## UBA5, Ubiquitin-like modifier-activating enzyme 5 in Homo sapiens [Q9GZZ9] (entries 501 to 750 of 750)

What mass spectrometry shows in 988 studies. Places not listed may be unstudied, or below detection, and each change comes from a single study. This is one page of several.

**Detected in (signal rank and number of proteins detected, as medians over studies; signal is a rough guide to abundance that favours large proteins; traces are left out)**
* AML cells [no. 2700 of 5700 (3 studies, 2300 to 3100)]
* embryoid bodies [no. 3100 of 7200 (1 study)]
* IMR-90 cells [no. 3100 of 7500 (1 study)]
* A-498 cells [no. 3100 of 7400 (1 study)]
* monocyte-derived mature dendritic cells [no. 2300 of 3900 (1 study)]
* HFF-1 cells (Homo sapiens with Human betaherpesvirus 5) [no. 2600 of 5100 (1 study)]
* Huh7 cells (Homo sapiens with Severe acute respiratory syndrome coronavirus 2) [no. 2800 of 5900 (2 studies, 2700 to 3000)]
* colon organoids [no. 3200 of 7500 (1 study)]
* oral squamous cell carcinoma [no. 2500 of 4600 (1 study)]
* HBEC3-KT cells [no. 2500 of 4600 (1 study)]
* limbal epithelial stem cells [no. 2400 of 4100 (1 study)]
* rectal cancer [no. 2300 of 4000 (1 study)]
* C3A cells [no. 2200 of 3400 (1 study)]
* ARPE-19 cells [no. 3000 of 6600 (2 studies, 2500 to 3500)]
* skull [no. 2600 of 5100 (1 study)]
* cortical organoids [no. 2600 of 4900 (4 studies, 1500 to 3000)]
* WaGa cells (Homo sapiens with Merkel cell polyomavirus) [no. 2300 of 4000 (1 study)]
* stem cell-derived cerebral organoids [no. 2800 of 5600 (1 study)]
* OCI-AML3 cells [no. 2500 of 4300 (3 studies, 2300 to 2500)]
* Capan-2 cells [no. 2600 of 4900 (1 study)]
* perirhinal cortex [no. 2600 of 4900 (1 study)]
* A549 cells (Homo sapiens with Human adenovirus C serotype 5) [no. 2800 of 5600 (1 study)]
* LUHMES cells [no. 2600 of 4700 (2 studies, 2300 to 2800)]
* frontal cortex [no. 2300 of 3900 (4 studies, 1300 to 2800)]
* conventional CD4+ T cells [no. 2000 of 3000 (1 study)]
* myoblasts (Homo sapiens with Zika virus) [no. 2100 of 3300 (1 study)]
* H1975 cells [no. 2100 of 3000 (1 study)]
* neural stem cells [no. 3400 of 8400 (2 studies, 3000 to 3900)]
* iPSC-derived endothelial cells [no. 3100 of 6700 (1 study)]
* dermal lymphatic endothelial cells [no. 2600 of 4600 (1 study)]
* IMR-32 cells [no. 2100 of 3200 (1 study)]
* DAOY cells [no. 2900 of 5900 (2 studies, 2600 to 3200)]
* peripheral blood leukemia cells [no. 2800 of 5600 (3 studies, 2600 to 2900)]
* SK-N-SH cells [no. 2200 of 3300 (1 study)]
* NBL-S cells [no. 2400 of 3900 (1 study)]
* skin [no. 2300 of 3700 (5 studies, 1400 to 2900)]
* ovarian carcinoma [no. 2500 of 4400 (1 study)]
* GAMG cells [no. 3200 of 7000 (2 studies, 3000 to 3400)]
* MCF7 and T47D cells [no. 3300 of 7400 (1 study)]
* fibroblasts [no. 3200 of 6800 (5 studies, 2100 to 4000)]
* soleus muscle [no. 2600 of 4700 (2 studies, 2200 to 3000)]
* T24 cells [no. 2900 of 5700 (3 studies, 1300 to 3100)]
* THP-1 cells (Homo sapiens with Semliki Forest virus) [no. 2700 of 4900 (1 study)]
* monocyte-derived mature dendritic cells (Homo sapiens with Human alphaherpesvirus 2) [no. 2400 of 3900 (1 study)]
* pluripotent stem cell-derived neurons [no. 2400 of 4100 (1 study)]
* BeWo b30 cells [no. 2400 of 4000 (1 study)]
* myocardium [no. 3000 of 6000 (1 study)]
* tumor pericytes [no. 2900 of 5600 (1 study)]
* ERα-CALUX cells [no. 2700 of 4700 (1 study)]
* breast tumor [no. 2700 of 4900 (3 studies, 2600 to 2800)]
* AC16 cells (Homo sapiens with Severe acute respiratory syndrome coronavirus 2) [no. 2600 of 4400 (1 study)]
* iPSC-derived midbrain progenitor cells [no. 3200 of 6700 (1 study)]
* H226 cells [no. 2200 of 3100 (1 study)]
* RCC4 cells [no. 3100 of 6300 (1 study)]
* A1847 cells [no. 2600 of 4400 (1 study)]
* EA.hy926 cells [no. 3500 of 7900 (2 studies, 2800 to 4100)]
* KCNR cells [no. 3600 of 8700 (1 study)]
* LNCaP AI cells [no. 3200 of 6700 (1 study)]
* urothelial tumor cells [no. 2400 of 3700 (1 study)]
* CaOV3 cells [no. 2800 of 5000 (1 study)]
* mesangial cells [no. 3200 of 6800 (1 study)]
* MAST109 cells [no. 3700 of 8700 (1 study)]
* myotubes [no. 2700 of 4800 (1 study)]
* Tig120 fibroblasts [no. 2300 of 3500 (1 study)]
* BT-549 cells [no. 3300 of 7000 (3 studies, 1700 to 3700)]
* midbrain organoids [no. 2600 of 4400 (2 studies, 1700 to 3600)]
* PC-3 cells [no. 3200 of 6600 (8 studies, middle half 2900 to 3500)]
* BT-20 cells [no. 3100 of 6000 (2 studies, 1800 to 4400)]
* peripheral blood AML blasts [no. 3000 of 5500 (1 study)]
* KGN cells [no. 2700 of 4600 (2 studies, 2600 to 2700)]
* tonsil [no. 2800 of 5000 (1 study)]
* iPSC-derived podocytes [no. 2300 of 3400 (1 study)]
* cardiac microtissue [no. 2300 of 3300 (1 study)]
* VCaP cells [no. 3200 of 6300 (2 studies, 2700 to 3600)]
* liver endothelial cells [no. 3700 of 8400 (1 study)]
* femoral artery [no. 2400 of 3600 (1 study)]
* AGS cells [no. 2900 of 5300 (3 studies, 2400 to 4700)]
* HMC3 cells [no. 3600 of 8100 (2 studies, 3100 to 4200)]
* aortic endothelial cells [no. 3800 of 8600 (1 study)]
* induced regulatory T cells [no. 2400 of 3500 (1 study)]
* skin-derived mast cells [no. 2600 of 4100 (1 study)]
* heart [no. 2700 of 4200 (1 study)]
* tumor-associated macrophages [no. 2800 of 4700 (2 studies, 1600 to 3900)]
* brain endothelial cells [no. 3800 of 8500 (1 study)]
* LGG275 astrocytoma cells [no. 3000 of 5300 (1 study)]
* SNU-423 cells [no. 3300 of 6600 (1 study)]
* SU.86.86 cells [no. 3700 of 7900 (1 study)]
* Mast97 cells [no. 3900 of 8700 (1 study)]
* KM12 cells [no. 3400 of 6700 (1 study)]
* subcutaneous adipose tissue [no. 2900 of 4800 (2 studies, 2100 to 3600)]
* choroid plexus organoids [no. 3300 of 6300 (1 study)]
* CD8+ CAR-T cells [no. 3300 of 6400 (1 study)]
* endothelial cells [no. 2800 of 4300 (1 study)]
* HFFF-TERT fibroblasts (Homo sapiens with Human betaherpesvirus 5) [no. 3700 of 7800 (1 study)]
* skeletal muscle [no. 2800 of 4400 (2 studies)]
* mature monocyte-derived dendritic cells [no. 2600 of 3800 (1 study)]
* MFM223 and MDA-MB-231 cells [no. 3500 of 6900 (1 study)]
* HaCaT cells (Homo sapiens with Human alphaherpesvirus 1) [no. 3200 of 5800 (1 study)]
* SiHa cells (Homo sapiens with Human papillomavirus type 16) [no. 2600 of 3900 (1 study)]
* diffuse intrinsic pontine glioma cells [no. 2700 of 4100 (1 study)]
* 1BR3-hTERT cells [no. 3600 of 7400 (1 study)]
* THP-1 macrophages [no. 3100 of 5200 (6 studies, 1800 to 3700)]
* bladder cancer cell lines [no. 3000 of 4900 (1 study)]
* lung endothelial cells [no. 4000 of 8500 (1 study)]
* iPSC-derived macrophages [no. 3700 of 7200 (2 studies, 3000 to 4400)]
* cardiac endothelial cells [no. 4000 of 8400 (1 study)]
* colorectal cancer organoids [no. 3500 of 6300 (2 studies, 3200 to 3800)]
* patient-derived tumoroids [no. 3600 of 6600 (1 study)]
* DKFZ-BT40 cells [no. 3300 of 5600 (1 study)]
* TIG-3 cells [no. 3600 of 6700 (1 study)]
* THP-1 macrophages (Homo sapiens with Vaccinia virus) [no. 3700 of 7200 (1 study)]
* blood outgrowth endothelial cells [no. 4000 of 8300 (1 study)]
* kidney endothelial cells [no. 4100 of 8500 (1 study)]
* pericytes [no. 3600 of 6500 (1 study)]
* MEL202 R625G-DEG cells [no. 4000 of 7900 (1 study)]
* BT40 cells [no. 3100 of 4600 (1 study)]
* astrocytes (Homo sapiens with Severe acute respiratory syndrome coronavirus 2) [no. 3400 of 5600 (1 study)]
* astrocytes [no. 3400 of 5600 (1 study)]
* transplanted colon organoids [no. 3100 of 4700 (1 study)]
* cancer-associated fibroblasts [no. 3700 of 6700 (2 studies, 2600 to 4800)]
* DU145 cells [no. 3600 of 6200 (2 studies, 3300 to 3900)]
* pericytes (Homo sapiens with Severe acute respiratory syndrome coronavirus 2) [no. 3700 of 6500 (1 study)]
* testis [no. 3500 of 5700 (1 study)]
* pericytes (Homo sapiens with Human immunodeficiency virus 1 with Severe acute respiratory syndrome coronavirus 2) [no. 3700 of 6500 (1 study)]
* astrocytes (Homo sapiens with Human immunodeficiency virus 1 with Severe acute respiratory syndrome coronavirus 2) [no. 3500 of 5600 (1 study)]
* endothelial colony forming cells [no. 4300 of 8300 (1 study)]
* brain microvascular endothelial cells [no. 3500 of 5300 (3 studies, 3400 to 3800)]
* OV231 cells [no. 4000 of 7200 (1 study)]
* skin tumor [no. 3800 of 6500 (1 study)]
* iPSC-derived astrocytes (Homo sapiens with JC polyomavirus) [no. 4200 of 7600 (1 study)]
* iPSC-derived retinal pigment epithelium [no. 4200 of 7600 (1 study)]
* ovarian clear cell carcinoma cells [no. 3800 of 6100 (1 study)]
* TEX cells [no. 4000 of 6800 (1 study)]
* K029A cells [no. 3900 of 6300 (1 study)]
* interventricular septum [no. 3700 of 5400 (1 study)]
* lung adenocarcinoma cells [no. 4200 of 7100 (2 studies, 2900 to 5500)]
* differentiated neural progenitor cells [no. 3900 of 5900 (1 study)]
* breast [no. 4100 of 6600 (2 studies, 3300 to 4900)]
* DKFZ-BT66 cells [no. 3800 of 5700 (1 study)]
* NCI-H23 cells [no. 4000 of 6100 (2 studies, 2300 to 5800)]
* kidney tubular epithelial cells [no. 5100 of 9200 (1 study)]
* NCI-H660 cells [no. 5200 of 9500 (1 study)]
* liver sinusoidal endothelial cells [no. 4600 of 6800 (1 study)]
* D283 Med cells [no. 5600 of 9600 (1 study)]
* valve interstitial cells [no. 5100 of 7600 (1 study)]
* mammary xenograft tumor (Homo sapiens with Mus musculus) [no. 5600 of 8100 (1 study)]

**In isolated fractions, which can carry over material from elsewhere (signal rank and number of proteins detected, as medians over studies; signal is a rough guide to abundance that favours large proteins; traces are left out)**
* DOK cells, migrasomes [no. 43 of 2300 (1 study)]
* AMO-1 cells, cell surface [no. 530 of 3300 (1 study)]
* MM.1S cells, cell surface [no. 530 of 2900 (1 study)]
* NGP cells, plasma membrane [no. 840 of 5500 (1 study)]
* neuroblastoma xenograft, plasma membrane [no. 790 of 4200 (1 study)]
* fibroblasts, cytosol [no. 960 of 6100 (1 study)]
* Huh7 cells, cytoplasm [no. 950 of 5700 (1 study)]
* fibroblasts, cytosol (Homo sapiens with Murine respirovirus) [no. 980 of 5900 (1 study)]
* IMR-5 cells, plasma membrane [no. 1000 of 4500 (1 study)]
* HEK293F cells, cytoplasm [no. 1300 of 5700 (1 study)]
* NB-EBC1 cells, plasma membrane [no. 1200 of 5000 (1 study)]
* Jurkat cells, extracellular vesicles [no. 1200 of 4600 (1 study)]
* MDA-MB-231 cells, nucleus [no. 1300 of 4600 (1 study)]
* IMR-90 cells, soluble fraction [no. 1800 of 7100 (1 study)]
* engineered vascular tissue, ECM-enriched extract (guanidine) [no. 2300 of 7800 (1 study)]

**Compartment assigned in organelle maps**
* cytosol [U2OS cells, SGBS adipocytes, SGBS preadipocytes, iNeurons, iPSC-CMs, A549 cells]

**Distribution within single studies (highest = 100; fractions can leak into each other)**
* HEL92.1.7 cells 100, SET-2 cells 99, KG-1a cells 94, NB4 cells 89, down to HL-60 cells 34
* COR-L24 cells 100, TT cells 60, KYSE-270 cells 42, SU.86.86 cells 29
* fractions of trophectoderm stem cells: whole 100, extracellular vesicles 43
* Huh7 cells 100, HuH-1 cells 87, Hep3B cells 80, SNU-387 cells 68, down to HLE cells 22
* A431 cells 100, NCI-H1975 cells 64, MCF7 cells 58, LPS141 cells 58, down to NCI-H2030 cells 25
* PANC-1 cells 100, MIA PaCa-2 cells 20, SW1990 cells 14, Panc 10.05 cells 14, down to HPAC cells 9
* Huh7 cells 100, HuH-1 cells 88, Hep3B cells 80, SNU-387 cells 68, down to HLE cells 22
* NCI-H1437 cells culture medium 100, NCI-H1975 cells culture medium 79, NCI-H23 cells culture medium 35
* NIH:OVCAR-3 cells 100, IGROV1 cells 96, OVSAHO cells 69, A2780 cells 68, down to CaOV3 cells 39
* fractions of neural stem cells: cytosol 100, whole 79, nucleus 21

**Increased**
* human 22Rv1 prostate cancer cells vs human RWPE-1 benign prostate epithelial cells; 22Rv1 prostate cancer cells vs benign RWPE-1 cells, both in MEM: 2.2× (n=3)
* human Calu-3 cells; SARS-CoV-2 infection (24 h) vs mock: 1.6× (n=3)
* 10-week cortical organoids differentiated from human induced pluripotent stem cells vs human induced pluripotent stem cells (UCLiOO017-A-1 line); cortical organoids (IDMA medium) vs undifferentiated iPSCs: 1.6× (n=3)
* 10-week cortical organoids differentiated from human induced pluripotent stem cells vs human induced pluripotent stem cells (UCLiOO017-A-1 line); cortical organoids (BrainPhys medium) vs undifferentiated iPSCs: 1.6× (n=3)
* human HEK293T cells; MG132 vs DMSO in cysteine-free medium: 1.5× (n=4)
* CD34-positive hematopoietic stem cells from mobilized peripheral blood of healthy donors, expanded in vitro; 14 days on 3D PDMS scaffolds vs day 0: 1.5× (n=4)
* human induced pluripotent stem cells undergoing hepatogenic differentiation; day 20 of HC3X differentiation vs day 0 undifferentiated: 1.9× (n=4)
* human hiPSC-derived Ngn2-induced neurons vs human hiPSCs; Ngn2-induced neurons (18 days) vs hiPSCs: 1.8× (n=2)
* H9 human embryonic stem cells differentiating into induced neurons by NGN2 induction; day 10 vs day 0 of neuronal differentiation: 1.3× (n=2)
* human iPSC-derived cells carrying doxycycline-inducible NGN2, cultured feeder-free; day 7 of neuronal induction vs undifferentiated iPSCs: 1.5× (n=3)
* human NGN3-inducible iPSC-derived neurons (NGN3m line) differentiated in culture; day 1 vs day 0 of doxycycline-induced NGN3 differentiation: 1.5× (n=3)
* human NGN3-inducible iPSC-derived neurons (NGN3m line) differentiated in culture; day 3 vs day 0 of doxycycline-induced NGN3 differentiation: 2× (n=3)
* immortalized human KM155C25 skeletal muscle satellite cells; differentiation day 4 (96 h) vs proliferating myoblasts (day -1): 1.4× (n=3)
* human LNCaP prostate cancer cells vs human RWPE-1 benign prostate epithelial cells; LNCaP prostate cancer cells vs benign RWPE-1 cells, both in MEM: 1.6× (n=3)
* laser-microdissected cells from FFPE lymph node tissue of a patient with composite lymphoma; classical Hodgkin lymphoma cells vs germinal centre B cells: 2.5× (n=4, technical repeats)
* human MCF7 breast cancer cells; long-term estrogen-deprived (LTED) vs parental, both serum-starved and unstimulated: 1.6× (n=3)
* human MDA-MB-231BR breast cancer cells; Plasmax vs DMEM culture medium: quantified only in Plasmax (n=3)
* primary human myotubes differentiated in culture from skeletal muscle myoblasts in serum-free medium; IGF1 supplementation vs none, day 8 of differentiation: 1.5× (n=4)
* primary human myotubes differentiated in culture from skeletal muscle myoblasts in serum-free medium; IGF1 supplementation vs none, day 10 of differentiation: 1.6× (n=4)
* primary human myotubes differentiated in culture from skeletal muscle myoblasts in serum-free medium; day 10 vs day 1 of differentiation, with IGF1: 1.5× (n=4)
* human PC-3 prostate cancer cells; long-term zinc treatment vs untreated: 1.9× (n=3)
* sonicate fluid from arthroplasty components removed at revision surgery from people; periprosthetic joint infection vs non-infectious arthroplasty failure: 1.8× (n=24)
* human THP-1 cells; Semliki Forest virus infection vs mock: 2.5× (n=4)

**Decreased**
* human A375 melanoma cells; gemcitabine (20 nM, 24 h) vs untreated: 1.7× (n=3)
* brain tissue from human donors; c9+FTLD-TDP vs healthy control: 1.8× (n=10)
* microdissected parenchymal regions of pancreas from pancreatic ductal adenocarcinoma patients; neoplastic parenchyma vs histologically healthy acinar parenchyma: 3.8× (n=9)
* frontal cortex tissue homogenates from human donors; cerebral amyloid angiopathy vs non-demented controls (Braak 0-3): 1.5× (n=5)
* human HCT116 colon cancer cells; 40 µM berberine vs DMSO control: 2.1× (n=3, technical repeats)
* human HEK293 cells; MRPS27 knockout vs wild type: 2.1× (n=4)
* human HFFF-TERT fibroblasts; MG132 (from 2 h after infection) vs no MG132, in vaccinia virus infection at 12 h: 1.3× (n=3)
* human NGN3-inducible iPSC-derived neurons (NGN3m line) differentiated in culture; day 5 vs day 3 of doxycycline-induced NGN3 differentiation: 1.9× (n=3)
* human Ff-I01 iPSCs differentiated into hepatocyte-like cells in 2D culture; day 7 of differentiation vs day 0 iPSCs: 2× (n=3)
* human Ff-I01 iPSCs differentiated into hepatocyte-like cells in 2D culture; day 9 of differentiation vs day 0 iPSCs: 1.6× (n=3)
* human Ff-I01 iPSCs differentiated into hepatocyte-like cells in 2D culture; day 11 of differentiation vs day 0 iPSCs: 1.9× (n=3)
* human Ff-I01 iPSCs differentiated into hepatocyte-like cells in 2D culture; day 13 of differentiation vs day 0 iPSCs: 2× (n=3)
* human Ff-I01 iPSCs differentiated into hepatocyte-like cells in 2D culture; day 17 of differentiation vs day 0 iPSCs: 2.9× (n=2)
* human MDA-MB-231 breast cancer cells vs human MCF-10A breast epithelial cells; MDA-MB-231 triple-negative breast cancer cells vs non-tumorigenic MCF-10A cells: 1.6× (n=9)
* formalin-fixed paraffin-embedded pancreas tissue from people; acinar cell carcinoma vs normal: 2.2× (n=9)
* formalin-fixed paraffin-embedded pancreas tissue from people; pancreatoblastoma vs normal: 4.1× (n=9)
* formalin-fixed paraffin-embedded pancreas tissue from people; pancreatic ductal adenocarcinoma vs normal: 8.8× (n=9)
* formalin-fixed paraffin-embedded pancreas tissue from people; pancreatoblastoma vs acinar cell carcinoma: 1.9× (n=10)
* human PaTu-8902 pancreatic cancer cells; 5 uM brequinar (24 h) vs DMSO: 1.4× (n=3)
* human PaTu-8902 pancreatic cancer cells; 500 nM brequinar (7 days) vs DMSO: 1.7× (n=3)
* human PaTu-8902 pancreatic cancer cells; 5 uM brequinar (7 days) vs DMSO: 1.5× (n=3)
* patient-derived SU-DIPGXIII diffuse midline glioma cells; FB23-2 (8 µM, 24 h) vs DMSO: 1.6× (n=3)
* human SUM159 breast cancer cells; MZ1-resistant vs parental: 2.6× (n=4)
* PMA-differentiated human THP-1 macrophages vs human THP-1 cells; PMA-differentiated M0 macrophages vs undifferentiated THP-1 monocytes: 2.1× (n=3)

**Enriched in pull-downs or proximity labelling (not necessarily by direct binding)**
* streptavidin pull-downs from human HCT116 cells; RPN1-biotin pull-down vs untagged wild-type control, not cross-linked: 66× (n=2)
* APEX2 proximity-labelling streptavidin pull-downs from human HEK293 Flp-In T-REx cells; APEX2-ULK1 vs APEX2 alone, both with FIP200 siRNA: 2.6× (n=3)
* streptavidin pull-downs of biotinylated proteins from human HEK293T cells; split TurboID tau repeat domain proximity labeling vs mock transfection: quantified only in split TurboID TauRD (n=6)
* anti-GFP pull-downs from human U2OS cells; GFP-VPS4a pull-down vs GFP control pull-down: quantified only in VPS4a bait (n=3)

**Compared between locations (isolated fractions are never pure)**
* Homo sapiens; primary adipocytes vs stromal vascular fraction: 1.8× higher (n=7)
* Homo sapiens CD4+ T cells; nucleus vs cytosol, resting cells: 4.3× lower (n=3)
* Homo sapiens CD4+ T cells; membrane/organelle fraction vs cytosol, resting cells: 3.6× lower (n=3)
* Homo sapiens; foreskin fibroblasts vs HS980 embryonic stem cells: 1.3× higher (n=3)
* Homo sapiens HEK293F cells; nuclear fraction vs cytoplasmic fraction: quantified only in cytoplasm input (n=4)
* Homo sapiens; HLE cells vs PH5CH hepatocytes: 2.8× lower (n=3)
* Homo sapiens iPSC-derived cortical neurons; neurites vs somata, wild-type ZNF804A: 7.8× higher (n=5)
* Homo sapiens; KURAMOCHI vs OVSAHO cells: 1.5× lower (n=6)
* Homo sapiens; KURAMOCHI vs NIHOVCAR3 cells: 2.2× lower (n=6)
* human neural stem cells; nucleus vs whole cell input: 3.2× lower (n=4)
* human neural stem cells; nucleus vs cytosol: 4.5× lower (n=4)
* Homo sapiens; ductal organoids vs exocrine tissue: 3.7× lower (n=2)
* Homo sapiens; islets vs exocrine tissue, non-pregnant: 2.4× lower (n=6)
* Homo sapiens trophectoderm stem cells; extracellular vesicles vs whole cell lysate: 2× lower (n=6)

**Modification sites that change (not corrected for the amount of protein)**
* K99 acetylation (Q9GZZ9): human HAP1 cells; HDAC3 knockout with catalytically inactive HDAC3 vs wild type: 1.8× lower (n=3)
* S358 phosphorylation (Q9GZZ9): human cardiac myocytes (HCM) in culture; 10% serum (10 min) vs untreated: 3.6× lower (n=4)
* S358 phosphorylation (Q9GZZ9): human HCT116 cells; Salmonella infection (30 min) vs uninfected: 2.6× higher (n=3)
* S358 phosphorylation (Q9GZZ9): human HCT116 cells; Salmonella infection (2 h) vs uninfected: 2.2× higher (n=3)
* S358 phosphorylation (Q9GZZ9): human ML-1 cells; 10% serum (10 min) vs untreated: 1.7× lower (n=4)
* S358 phosphorylation (Q9GZZ9): human OVCAR5 ovarian cancer cells; cisplatin for 24 h vs untreated, V5 control cells: 1.9× lower (n=4)
* S358 phosphorylation (Q9GZZ9): human OVCAR5 ovarian cancer cells; cisplatin for 24 h vs untreated, V5-CT45 cells: 2.7× lower (n=4)
* S358 phosphorylation (Q9GZZ9): human PANC-1 pancreatic carcinoma cells; vvDD-IL2 vaccinia virus infection vs mock: 1.5× lower (n=4)
* S358 phosphorylation (Q9GZZ9): human pancreatic ductal adenocarcinoma cells; copanlisib plus subasumstat (24 h) vs vehicle control (24 h): 2× higher (n=3)
* S45 phosphorylation (Q9GZZ9): washed blood platelets from healthy adult volunteers; CRP-XL (10 µg/ml, 5 min) vs resting: 1.6× higher (n=5)
* S45 phosphorylation (Q9GZZ9): human cardiac myocytes (HCM) in culture; 10% serum (10 min) vs untreated: 4.8× higher (n=4)
* S45 phosphorylation (Q9GZZ9): human DLD-1 cells; 10% serum (10 min) vs untreated: 4× higher (n=4)
* S45 phosphorylation (Q9GZZ9): human HaCaT cells; 10% serum (10 min) vs untreated: 8.7× higher (n=4)